SAOUHSC_00139 Acyl-CoA dehydrogenase, Staphylococcus aureus [Q2G1I3]

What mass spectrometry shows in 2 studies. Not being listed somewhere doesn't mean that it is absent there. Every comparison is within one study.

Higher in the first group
ciprofloxacin-resistant vs ciprofloxacin-sensitive strain, both in TSB medium, in ciprofloxacin-resistant Staphylococcus aureus (strain NCTC 8325 background) vs ciprofloxacin-sensitive Staphylococcus aureus (strain NCTC 8325 background): 6.8-fold (n=3)

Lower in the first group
A549 cell infection environment vs TSB medium, in ciprofloxacin-resistant Staphylococcus aureus (strain NCTC 8325 background): 2.2-fold (n=3)
monensin-resistant mutant 2 vs susceptible parent strain, in Staphylococcus aureus USA300 JE2 strains grown in Mueller-Hinton broth: 2.1-fold (n=2)
monensin-resistant mutant 3 vs susceptible parent strain, in Staphylococcus aureus USA300 JE2 strains grown in Mueller-Hinton broth: 1.7-fold (n=2)
monensin-resistant mutant 4 vs susceptible parent strain, in Staphylococcus aureus USA300 JE2 strains grown in Mueller-Hinton broth: 2-fold (n=2)